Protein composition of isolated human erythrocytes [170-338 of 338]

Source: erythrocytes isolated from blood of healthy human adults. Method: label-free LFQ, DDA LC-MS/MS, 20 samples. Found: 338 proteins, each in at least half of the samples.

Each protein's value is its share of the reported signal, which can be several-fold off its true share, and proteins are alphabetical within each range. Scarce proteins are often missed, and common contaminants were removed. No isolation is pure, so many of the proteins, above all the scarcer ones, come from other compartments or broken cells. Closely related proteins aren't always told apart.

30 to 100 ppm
* ALDH16A1
* ALDH9A1: usual location: cytoplasm and cytosol
* ANXA7
* ARF3/ARF1: usual location: Golgi and cytoplasm
* BLMH: usual location: cytoplasm and cytoplasmic granule
* CAST
* CBR1: usual location: cytoplasm
* CCT7: usual location: cytoplasm
* CLTC: usual location: cytoplasmic vesicle membrane and membrane
* COPS2: usual location: cytoplasm and nucleus
* CSTB: usual location: cytoplasm and nucleus
* EIF4A1: usual location: cytoplasm and perinuclear region
* FLNA: usual location: cytoplasm and cell cortex
* FN3KRP
* GCLM
* HSPA1A/HSPA1B: usual location: cytoplasm and nucleus
* HSPA4: usual location: cytoplasm
* LXN: usual location: cytoplasm
* MSN: usual location: cell membrane and cytoplasm
* MYH9: usual location: cytoplasm and cytoskeleton
* NAP1L4: usual location: nucleus and cytoplasm
* PDCD6IP: usual location: cytoplasm and cytosol
* PPP2R1A: usual location: cytoplasm and nucleus
* PSMA4: usual location: cytoplasm and nucleus
* PSMB6: usual location: cytoplasm and nucleus
* PSMC1: usual location: cytoplasm and nucleus
* PSMC2: usual location: cytoplasm
* PSMC6: usual location: cytoplasm and nucleus
* SHPK: usual location: cytoplasm
* SMIM1: usual location: cell membrane
* TAGLN2
* TKT
* TMOD1: usual location: cytoplasm and cytoskeleton
* UBA1: usual location: cytoplasm and mitochondrion
* YWHAB: usual location: cytoplasm and melanosome
* YWHAG: usual location: cytoplasm and cytosol

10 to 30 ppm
* ACAT2: usual location: cytoplasm and cytosol
* ADK: usual location: nucleus and cytoplasm
* AGO2: usual location: cytoplasm and p-body
* AP2B1: usual location: cell membrane and membrane
* ARHGDIB: usual location: cytoplasm and cytosol
* ATP2B4: usual location: cell membrane and cell projection
* ATP6V1A: usual location: cytoplasm and cytosol
* CAPZB: usual location: cytoplasm and cytoskeleton
* CDK2: usual location: cytoplasm and cytoskeleton
* CMBL: usual location: cytoplasm and cytosol
* COPS4: usual location: cytoplasm and nucleus
* CRLF3: usual location: cytoplasm
* CYB5R3: usual location: endoplasmic reticulum and mitochondrion
* CYRIB: usual location: membrane and mitochondrion
* DARS1: usual location: cytoplasm and cytosol
* DCUN1D1
* DNM2: usual location: cytoplasm and cytoskeleton
* FAH
* FERMT3: usual location: cell projection and podosome
* FH: usual location: mitochondrion and cytoplasm
* FKBP1A: usual location: cytoplasm and cytosol
* G6PD: usual location: cytoplasm and cytosol
* GAPVD1: usual location: membrane and endosome
* GLRX: usual location: cytoplasm
* GPI: usual location: cytoplasm and secreted
* GSS
* HBM
* HEBP1: usual location: cytoplasm
* IDE: usual location: cytoplasm and cytosol
* IPO5: usual location: cytoplasm and nucleus
* IPO9: usual location: cytoplasm and nucleus
* LASP1: usual location: cytoplasm and cell cortex
* LHPP: usual location: cytoplasm and nucleus
* LTA4H: usual location: cytoplasm
* MTAP: usual location: cytoplasm and nucleus
* NANS
* NPEPPS: usual location: cytoplasm and cytosol
* NSF: usual location: cytoplasm
* NUDCD2: usual location: chromosome and centromere
* PA2G4: usual location: cytoplasm and nucleus
* PDXP: usual location: cytoplasm and cytosol
* PFAS: usual location: cytoplasm
* PGLS: usual location: cytoplasm
* PLIN3: usual location: lipid droplet and endosome membrane
* PPA1: usual location: cytoplasm
* PPME1
* PPP6R1: usual location: cytoplasm
* PRMT5: usual location: cytoplasm and nucleus
* PSMA6: usual location: cytoplasm and nucleus
* PSMB2: usual location: cytoplasm and nucleus
* PSMC3: usual location: cytoplasm and nucleus
* PSMC5: usual location: cytoplasm and nucleus
* PSMD1
* PSMD4
* PSMD5
* PSMD6
* RAB1A: usual location: Golgi and endoplasmic reticulum
* RAC1/RAC2: usual location: cell membrane and melanosome
* RFESD
* RUVBL2: usual location: nucleus and nucleoplasm
* S100A8: usual location: secreted and cytoplasm
* S100A9: usual location: secreted and cytoplasm
* SERPINB1: usual location: secreted and cytoplasm
* SORD: usual location: mitochondrion and cell projection
* TANGO2: usual location: cytoplasm and mitochondrion
* TBCA: usual location: cytoplasm and cytoskeleton
* THOP1: usual location: cytoplasm
* TLN1: usual location: cell projection and ruffle membrane
* TSN: usual location: cytoplasm and nucleus
* UBAC1: usual location: cytoplasm
* UBE2L3: usual location: nucleus and cytoplasm
* UCHL3: usual location: cytoplasm
* USP15: usual location: cytoplasm and nucleus
* USP9X: usual location: cytoplasm and cytosol
* WNK1: usual location: cytoplasm and nucleus
* XPO1: usual location: cytoplasm and nucleus
* YOD1: usual location: cytoplasm
* YWHAQ: usual location: cytoplasm

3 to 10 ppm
* ACTN1: usual location: cytoplasm and cytoskeleton
* AKR1C3/AKR1C1/AKR1C4: usual location: cytoplasm
* AKR7A2: usual location: mitochondrion and Golgi
* AMPD3
* ATP6V1B2: usual location: apical cell membrane and melanosome
* BROX: usual location: nucleus
* CAPZA1: usual location: cytoplasm and cytoskeleton
* CIAO2A: usual location: cytoplasm
* CNP: usual location: membrane and melanosome
* COPS5: usual location: cytoplasm and cytosol
* CSE1L: usual location: cytoplasm and nucleus
* CSNK1A1/CSNK1A1L: usual location: cytoplasm and cytoskeleton
* DNAJB2: usual location: cytoplasm and nucleus
* DNPEP: usual location: cytoplasm
* EIF4B
* EIF5: usual location: cytoplasm
* EZR: usual location: apical cell membrane and cell projection
* GMPPA: usual location: cytoplasm
* HDHD2
* HNRNPA1/HNRNPA1L2: usual location: nucleus and cytoplasm
* HUWE1: usual location: cytoplasm and nucleus
* KEL: usual location: cell membrane
* NAPRT: usual location: cytoplasm and cytosol
* NIT1: usual location: mitochondrion and cytoplasm
* NUDT5: usual location: nucleus
* OPTN: usual location: cytoplasm and perinuclear region
* OTUB1: usual location: cytoplasm
* PGM2L1: usual location: cytoplasm and cytosol
* PIEZO1: usual location: endoplasmic reticulum and cell membrane
* PPP1R7: usual location: nucleus
* PSMD11: usual location: nucleus and cytoplasm
* PTPN11: usual location: cytoplasm and nucleus
* QDPR
* RAB5B: usual location: cell membrane and early endosome membrane
* RAP2B: usual location: recycling endosome membrane
* RHOA: usual location: cell membrane and cytoplasm
* RNF123: usual location: cytoplasm
* TKFC
* TSNAX: usual location: cytoplasm and perinuclear region
* TUBB4B/TUBB4A: usual location: cytoplasm and cytoskeleton
* TXNDC17: usual location: cytoplasm
* UBA5: usual location: cytoplasm and nucleus
* WARS1: usual location: cytoplasm
* WBP2: usual location: cytoplasm and nucleus

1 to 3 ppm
* BAG6: usual location: cytoplasm and cytosol
* BSG: usual location: melanosome and cell membrane
* CUL1
* DIAPH1: usual location: cell membrane and cell projection
* DNAJA4: usual location: membrane
* IAH1
* LRRC20
* PGP
* PPIP5K2: usual location: cytoplasm and cytosol
* RAB5C: usual location: cell membrane and early endosome membrane

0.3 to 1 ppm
* NAXE: usual location: mitochondrion and secreted